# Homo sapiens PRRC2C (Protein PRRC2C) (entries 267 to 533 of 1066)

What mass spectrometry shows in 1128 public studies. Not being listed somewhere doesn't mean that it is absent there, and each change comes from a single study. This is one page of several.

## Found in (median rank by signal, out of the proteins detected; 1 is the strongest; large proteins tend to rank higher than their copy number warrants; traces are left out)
* OVCAR-3 cells | #1300 of 7300 (3 studies, 1100 to 1400)
* A549 cells | #1200 of 6200 (27 studies, middle half 790 to 2000)
* KM12 cells | #1200 of 5500 (2 studies, 570 to 1700)
* HFE145 cells | #760 of 2400 (1 study)
* WPMY-1 cells | #860 of 3100 (1 study)
* ACHN cells | #920 of 3400 (1 study)
* HCT116 cells | #1200 of 5400 (31 studies, middle half 740 to 1500)
* NCM460 cells | #580 of 1300 (1 study)
* HL-60 cells | #1100 of 4800 (4 studies, 200 to 2200)
* pluripotent stem cells | #1200 of 5600 (1 study)
* K562 cells | #1200 of 6000 (22 studies, middle half 680 to 1600)
* hepatic progenitor cells | #920 of 3400 (1 study)
* SaOS-2 cells | #1300 of 7000 (1 study)
* MOLT-16 cells | #920 of 3400 (1 study)
* HUVEC | #1300 of 6500 (5 studies, 710 to 2700)
* iPS cells | #930 of 3400 (5 studies, 590 to 1900)
* cancer-associated fibroblasts | #1300 of 6700 (2 studies, 480 to 2200)
* Calu-3 cells (Homo sapiens with Severe acute respiratory syndrome coronavirus 2) | #1400 of 7400 (4 studies, 430 to 2600)
* neural stem cell spheroids | #830 of 2600 (1 study)
* hepatic stellate cells | #1300 of 6400 (1 study)
* PC-3 and PC-3M cells | #830 of 2600 (1 study)
* SK-BR-3 cells | #1200 of 5600 (3 studies, 900 to 1700)
* GAMG cells | #1400 of 7000 (2 studies, 710 to 2000)
* pancreatic cancer cells | #1300 of 6300 (3 studies, 260 to 2400)
* embryo | #560 of 1200 (1 study)
* OV231 cells | #1400 of 7200 (1 study)
* SeAx cells | #970 of 3500 (1 study)
* HEK293 Flp-In cells | #1500 of 8400 (1 study)
* AsPC-1 cells | #1200 of 5300 (2 studies, 800 to 1600)
* HPB-ALL cells | #950 of 3200 (1 study)
* DLD-1 cells | #1000 of 3800 (9 studies, middle half 910 to 1400)
* activated CD4+ T cells | #980 of 3400 (1 study)
* MIA PaCa-2 cells | #1200 of 5200 (11 studies, middle half 600 to 1500)
* prostate tumor orthograft (Homo sapiens with Mus musculus) | #920 of 3000 (1 study)
* DKFZ-BT40 cells | #1300 of 5600 (1 study)
* SCaBER cells | #1200 of 5400 (1 study)
* Caki-2 cells | #970 of 3300 (1 study)
* SiHa cells (Homo sapiens with Human papillomavirus type 16) | #1100 of 3900 (1 study)
* bronchial epithelial cells | #1200 of 4600 (2 studies, 900 to 1400)
* SU-DIPGXIII cells | #870 of 2600 (1 study)
* PEO1 cells | #1400 of 6300 (1 study)
* bone marrow plasma cells | #1100 of 4400 (2 studies, 410 to 1900)
* dermal lymphatic endothelial cells | #1200 of 4600 (1 study)
* MV4-11 cells | #1400 of 6700 (5 studies, 690 to 2300)
* OVCAR-8 cells | #1300 of 6000 (3 studies, 280 to 2300)
* pluripotent stem cell-derived neurons | #1100 of 4100 (1 study)
* CD4+ T cells | #1300 of 5200 (4 studies, 890 to 2200)
* SW480 cells | #1400 of 6700 (8 studies, middle half 1000 to 2000)
* endothelial cells | #1100 of 4300 (1 study)
* H1792 cells | #940 of 2900 (1 study)
* THP-1 cells (Homo sapiens with Mycobacterium marinum) | #970 of 3100 (1 study)
* esophagus | #1000 of 3400 (5 studies, 280 to 2900)
* dental pulp stem cells | #1200 of 4400 (1 study)
* NCI-H292 cells | #1400 of 6000 (1 study)
* RMG-1 cells | #900 of 2500 (1 study)
* QBI-293 cells | #1500 of 7000 (1 study)
* OE33 cells | #1200 of 4600 (2 studies, 840 to 1600)
* HEK293A cells | #1200 of 4400 (1 study)
* maternal-fetal contact region | #620 of 1200 (1 study)
* stem cell-derived islets | #1200 of 4700 (1 study)
* T cells | #1200 of 4200 (6 studies, 720 to 1800)
* prostate cancer cells | #1500 of 7100 (3 studies, 98 to 2100)
* Flp-In 293 cells | #1600 of 7700 (1 study)
* NLF cells | #1100 of 3600 (1 study)
* ARPE-19 cells | #1500 of 6600 (2 studies, 380 to 2600)
* hCMEC/D3 cells | #1300 of 5500 (2 studies, 1300 to 1400)
* THP-1 macrophages | #1300 of 4800 (9 studies, middle half 460 to 1900)
* SK-MEL-2 cells | #1500 of 6600 (1 study)
* NIH:OVCAR-3 cells | #1300 of 4900 (1 study)
* Ishikawa cells | #1300 of 5400 (2 studies, 500 to 2200)
* MM.1S cells | #1300 of 5400 (7 studies, 230 to 2900)
* THP-1 cells | #1200 of 4400 (19 studies, middle half 610 to 1500)
* AML blasts | #1400 of 5800 (2 studies, 720 to 2100)
* AC16 cells | #1500 of 6500 (2 studies, 1200 to 1800)
* ovarian tumor | #1600 of 7300 (3 studies, 1200 to 2500)
* LN-229 cells | #820 of 2000 (2 studies, 670 to 980)
* A673 cells | #1400 of 5900 (2 studies, 1000 to 1800)
* SUIT-2 cells | #930 of 2500 (1 study)
* Ramos cells | #1300 of 4500 (5 studies, 730 to 1700)
* HT-29 cells | #1600 of 7100 (6 studies, 100 to 2300)
* H1299 cells | #1600 of 7300 (3 studies, 1600 to 2000)
* LPS141 cells | #1500 of 6600 (1 study)
* head and neck squamous cell carcinoma tumor | #1800 of 9200 (1 study)
* breast cell lines | #920 of 2300 (1 study)
* trophoblast stem cells | #1400 of 5200 (2 studies, 660 to 2100)
* B-ALL cells | #810 of 1800 (1 study)
* LS174T cells | #1300 of 4700 (2 studies, 1100 to 1500)
* HCT-15 cells | #1500 of 5900 (2 studies, 1200 to 1800)
* astrocytes (Homo sapiens with Severe acute respiratory syndrome coronavirus 2) | #1400 of 5600 (1 study)
* LOUCY cells | #1200 of 3600 (1 study)
* IGROV1 cells | #1400 of 5200 (1 study)
* Jurkat cells | #1400 of 5600 (19 studies, middle half 1000 to 2000)
* colon organoids | #1400 of 5400 (2 studies, 930 to 1900)
* induced regulatory T cells | #1100 of 3500 (1 study)
* cortical organoids | #1400 of 4900 (3 studies, 1100 to 2500)
* HSB-2 cells | #1100 of 3300 (1 study)
* metastatic pancreatic ductal adenocarcinoma tumor | #1600 of 7000 (1 study)
* H226 cells | #1100 of 3100 (1 study)
* OMM2.3 cells | #1100 of 3300 (1 study)
* KURAMOCHI cells | #1400 of 5100 (1 study)
* hematopoietic stem cells | #1200 of 3500 (1 study)
* CD4+CCR6+ T cells | #1400 of 5000 (1 study)
* VCaP cells | #1600 of 6300 (2 studies, 1200 to 1900)
* NBL-S cells | #1200 of 3900 (1 study)
* HFFF-TERT fibroblasts (Homo sapiens with human cytomegalovirus) | #1500 of 5800 (1 study)
* kidney cortex | #1200 of 3600 (2 studies, 620 to 1800)
* astrocytes (Homo sapiens with Human immunodeficiency virus 1 with Severe acute respiratory syndrome coronavirus 2) | #1500 of 5600 (1 study)
* peripheral blood mononuclear cells | #1600 of 6100 (4 studies, 460 to 2800)
* BT-474 cells | #1500 of 5800 (4 studies, 770 to 1700)
* alveolar type 2 epithelial cells | #1000 of 2600 (1 study)
* DAOY cells | #1500 of 5900 (2 studies, 980 to 2100)
* U251 cells | #1500 of 5400 (3 studies, 950 to 2100)
* SK-MEL-239 cells | #1400 of 4700 (1 study)
* MCF-7 cells | #1400 of 4800 (28 studies, middle half 860 to 2000)
* AML cells | #1500 of 5800 (4 studies, 270 to 2500)
* HFF-1 cells | #1500 of 5400 (3 studies, 890 to 1600)
* meibomian gland carcinoma cells | #1200 of 3800 (1 study)
* iPSC-derived cardiac cells | #1700 of 6800 (1 study)
* ECRF24 cells | #1200 of 3300 (1 study)
* enteroids | #1600 of 6300 (1 study)
* midbrain organoids | #1400 of 4400 (2 studies, 1300 to 1400)
* HT-1080 cells | #1500 of 5000 (5 studies, 390 to 3200)
* colon cancer cells | #1600 of 6100 (1 study)
* Panc-1 cells | #1600 of 6200 (6 studies, 350 to 2900)
* HPDE cells | #1000 of 2500 (1 study)
* fibroblasts | #1700 of 6800 (5 studies, 150 to 2400)
* LUHMES cells | #1400 of 4700 (2 studies, 1400 to 1500)
* MCF10A cells | #1400 of 4500 (10 studies, middle half 1100 to 1800)
* H1688 cells | #970 of 2200 (1 study)
* MKN45 cells | #1000 of 2400 (1 study)
* OVSAHO cells | #1500 of 5000 (1 study)
* melanoma | #1800 of 7300 (3 studies, 640 to 2700)
* MOLM-13 cells | #1500 of 4800 (4 studies, 820 to 2000)
* HMC3 cells | #1900 of 8100 (2 studies, 1600 to 2200)
* myoblasts (Homo sapiens with Zika virus) | #1200 of 3300 (1 study)
* OKF6/TERT1 cells | #1400 of 4100 (1 study)
* HD-MB03 cells | #1400 of 4300 (2 studies, 1300 to 1400)
* NCI-H838 cells | #1200 of 3100 (1 study)
* U-87 MG cells | #1500 of 5200 (4 studies, 720 to 2100)
* MEG-01 cells | #1800 of 7300 (2 studies, 1500 to 2100)
* proximal tubular epithelial cells | #1700 of 6400 (1 study)
* PANC-1 and stellate cell co-culture | #1000 of 2200 (1 study)
* CD3+ T cells | #1200 of 3100 (1 study)
* H4 cells | #1600 of 5100 (1 study)
* glioblastoma cells | #1800 of 6800 (4 studies, 280 to 2100)
* myoblasts | #1300 of 3400 (1 study)
* NB4 cells | #1500 of 4900 (2 studies, 680 to 2400)
* ALL-SIL cells | #1300 of 3300 (1 study)
* intestine | #1000 of 2200 (1 study)
* memory T cells | #1600 of 5500 (1 study)
* SNU-387 cells | #1700 of 6300 (2 studies, 700 to 2800)
* DKFZ-BT66 cells | #1700 of 5700 (1 study)
* skin-derived mast cells | #1400 of 4100 (1 study)
* Capan-2 cells | #1300 of 3700 (2 studies, 1100 to 1600)
* RPE1 cells | #1400 of 3800 (4 studies, 670 to 1700)
* RD cells (Homo sapiens with Enterovirus A71) | #1100 of 2600 (1 study)
* iPSC-derived neurons | #1800 of 6800 (6 studies, 1000 to 3100)
* naive T cells | #1700 of 5400 (1 study)
* ACH-3P cells | #1200 of 2600 (1 study)
* SF188 cells | #1200 of 2800 (1 study)
* SW48 cells | #1300 of 3400 (1 study)
* dermal fibroblasts | #1700 of 5700 (9 studies, middle half 1500 to 2000)
* cerebral organoids | #1800 of 6500 (6 studies, 1000 to 2600)
* iPSC-derived cortical neurons | #1700 of 5500 (2 studies, 940 to 2500)
* keratinocytes | #1500 of 4200 (5 studies, 700 to 2700)
* podocytes | #1200 of 2900 (1 study)
* A549-ACE2 cells (Homo sapiens with Severe acute respiratory syndrome-related coronavirus) | #1700 of 5700 (1 study)
* pancreatic tumor | #2100 of 8200 (2 studies)
* hippocampal graft (Homo sapiens with Mus musculus) | #2000 of 7600 (1 study)
* CuFi-5 cells | #1400 of 3700 (1 study)
* peripheral blood leukemia cells | #1800 of 5600 (3 studies, 1700 to 2200)
* SK-N-SH cells (Homo sapiens with Japanese encephalitis virus) | #1300 of 3200 (1 study)
* KM12SM cells | #1900 of 6700 (1 study)
* 786-O cells | #1100 of 2200 (1 study)
* NUGC-4 cells | #1100 of 2300 (1 study)
* KM12C cells | #2000 of 6800 (1 study)
* NCI-H2030 cells | #1800 of 5600 (2 studies, 1600 to 2000)
* HFF-1 cells (Homo sapiens with Monkeypox virus) | #1300 of 3000 (1 study)
* CD8+ T cells | #1200 of 2400 (2 studies)
* nasal epithelium ALI culture | #1600 of 4300 (1 study)
* nasal epithelium ALI culture (Homo sapiens with Severe acute respiratory syndrome coronavirus 2) | #1600 of 4300 (1 study)
* neuroepithelial stem cells | #1400 of 3200 (1 study)
* motor cortex | #1300 of 3000 (1 study)
* cholangiocytes | #2100 of 7500 (1 study)
* skeletal muscle myotubes | #1400 of 3300 (1 study)
* SK-N-SH cells (Homo sapiens with West Nile virus) | #1400 of 3200 (1 study)
* 2-cell embryo | #1900 of 6100 (1 study)
* AMO-1 cells | #1500 of 3900 (2 studies, 360 to 2700)
* brainstem organoids | #1300 of 3000 (1 study)
* lung | #1700 of 4700 (5 studies, 1100 to 2500)
* H441 cells | #2100 of 7600 (3 studies, 1800 to 2300)
* MDA-MB-435 cells | #1100 of 2000 (1 study)
* endothelial colony forming cells | #2200 of 8300 (1 study)
* kidney tubules | #1700 of 5000 (1 study)
* BLM cells | #2200 of 7700 (1 study)
* BT40 cells | #1700 of 4600 (1 study)
* bone marrow mesenchymal stromal cells | #1700 of 4800 (2 studies, 1000 to 2400)
* HPAF-II cells | #1300 of 2700 (3 studies, 620 to 1300)
* CaOV3 cells | #1800 of 5000 (1 study)
* regulatory T cells | #1400 of 3100 (1 study)
* H4 neuroglioma cells | #1500 of 3500 (1 study)
* macrophages | #1600 of 3900 (1 study)
* acute myeloid leukemia cells | #1600 of 4300 (1 study)
* H1944 cells | #1300 of 2700 (1 study)
* iPSC-derived cardiomyocytes | #1900 of 6000 (7 studies, 1100 to 3600)
* conventional CD4+ T cells | #1400 of 3000 (1 study)
* heart left ventricle | #1900 of 5500 (3 studies, 1200 to 2000)
* peripheral blood AML blasts | #1900 of 5500 (1 study)
* MUTZ-3 cells | #1600 of 4200 (1 study)
* HepG2 cells | #1900 of 5800 (21 studies, middle half 1600 to 2200)
* NCI-H23 cells | #2000 of 6100 (2 studies, 1800 to 2100)
* A375R cells | #1900 of 5600 (1 study)
* coronary artery endothelial cells | #1800 of 4700 (3 studies, 1400 to 2300)
* hepatocyte-like cells | #1500 of 3300 (1 study)
* blood platelets | #1500 of 3700 (2 studies, 1200 to 1900)
* pancreatic ductal adenocarcinoma xenograft (Homo sapiens with Mus musculus) | #1400 of 2800 (1 study)
* UPMD2 cells | #1400 of 3200 (1 study)
* MelJuSo cells | #1800 of 5000 (2 studies, 920 to 2700)
* A431 cells | #2300 of 8000 (2 studies)
* colon mucosa | #1700 of 4200 (1 study)
* breast tumor | #1700 of 4600 (5 studies, 830 to 2600)
* honeycomb cyst airway | #1500 of 3500 (1 study)
* NCI-H1975 cells | #1900 of 5500 (2 studies, 1300 to 2500)
* gingival fibroblasts (Homo sapiens with Human alphaherpesvirus 1) | #1900 of 5200 (1 study)
* Huh7 xenograft tumor (Homo sapiens with Mus musculus) | #1700 of 4400 (1 study)
* brain microvascular endothelial cells | #1800 of 4900 (5 studies, 1600 to 2500)
* skin fibroblasts | #1600 of 3900 (8 studies, middle half 1100 to 1800)
* umbilical vein endothelial cells | #1900 of 5400 (5 studies, 870 to 2600)
* pancreatic islets | #1800 of 4700 (3 studies, 690 to 3400)
* germinal vesicle oocytes | #2000 of 6000 (1 study)
* PL45 cells | #1300 of 2500 (1 study)
* EGI-1 cells | #2000 of 5800 (1 study)
* left ventricle myocardium | #1400 of 2800 (1 study)
* stem cell-derived cardiomyocyte aggregates | #1700 of 4000 (1 study)
* thymus | #1500 of 3100 (1 study)
* epidermis of skin equivalent | #1600 of 3700 (1 study)
* HEK293T cells (Homo sapiens with Severe acute respiratory syndrome coronavirus 2) | #1900 of 5200 (1 study)
* limbal epithelial stem cells | #1700 of 4100 (1 study)
* patient-derived tumoroids | #2200 of 6600 (1 study)
* MO3.13 cells | #1100 of 1600 (1 study)
* SK-N-SH cells | #1500 of 3300 (1 study)
* BxPC-3 cells | #1600 of 3300 (3 studies, 1300 to 1600)
* monocytes | #1500 of 3000 (3 studies, 1100 to 1500)
* aortic endothelial cells | #2100 of 6100 (2 studies, 1300 to 2900)
* iPSC-derived macrophages | #2000 of 5300 (3 studies, 1800 to 6000)
* lung tumor | #2000 of 5700 (4 studies, 1100 to 2400)
* colon | #1800 of 4600 (4 studies, 520 to 2600)
* QH cells | #1600 of 3500 (1 study)
* induced hepatocytes | #2100 of 5900 (1 study)
* CD8+ CAR-T cells | #2200 of 6400 (1 study)
* VL-17A cells | #2100 of 6100 (1 study)
* astrocytes | #1900 of 4800 (2 studies, 1500 to 2300)
* NCI-H1650 cells | #1600 of 3300 (1 study)
* SW1463 cells | #2600 of 8600 (1 study)
* brain organoids (Homo sapiens with Oropouche virus) | #2000 of 5200 (1 study)
* medulloblastoma | #2500 of 7700 (2 studies, 2200 to 2700)
* iPSC-derived microglia | #2300 of 6700 (2 studies, 980 to 3600)
* KGN cells | #1800 of 4100 (3 studies, 1100 to 1800)
* CFPAC-1 cells | #1300 of 2300 (1 study)
* HCA2 fibroblasts | #1300 of 2000 (1 study)
* Hs 766T cells | #1500 of 2700 (1 study)
* peripheral blood leukocytes | #1800 of 4100 (1 study)
* right atrium | #2100 of 5200 (2 studies, 1900 to 2200)
* liver spheroids | #2200 of 5900 (1 study)
* colorectal cancer organoids | #2300 of 6300 (2 studies, 630 to 3900)
* UPMM3 cells | #1600 of 3200 (1 study)
* olfactory neuroepithelial cells | #1600 of 2900 (1 study)